# Arabidopsis thaliana QSOX2 (Sulfhydryl oxidase 2)

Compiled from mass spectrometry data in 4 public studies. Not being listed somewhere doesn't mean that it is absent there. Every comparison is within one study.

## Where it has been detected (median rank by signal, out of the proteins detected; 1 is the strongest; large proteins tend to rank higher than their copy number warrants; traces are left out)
whole plant: #4200 of 10000 (1 study)
seed: #5000 of 7800 (1 study)

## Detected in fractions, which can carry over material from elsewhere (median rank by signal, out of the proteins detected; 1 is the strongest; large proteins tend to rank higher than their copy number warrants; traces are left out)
root, plasma membrane: #1100 of 4800 (1 study)
seed, monosomes: #1400 of 6300 (1 study)

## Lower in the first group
seeds of Arabidopsis thaliana accession Cvi-0 | imbibed (48 h) vs after-ripened seeds, monosomal fraction | 2.8× (n=3)